Title: Macaca mulatta NSF – Vesicle-fusing ATPase

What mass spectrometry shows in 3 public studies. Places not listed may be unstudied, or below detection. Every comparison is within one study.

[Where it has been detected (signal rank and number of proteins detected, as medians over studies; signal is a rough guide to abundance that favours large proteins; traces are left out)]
- supramarginal gyrus  no. 110 of 6200 (1 study)
- dorsolateral prefrontal cortex  no. 70 of 1100 (1 study)
- entorhinal cortex  no. 100 of 1300 (1 study)
- primary visual cortex  no. 110 of 1200 (1 study)
- seminal plasma  no. 470 of 1600 (1 study)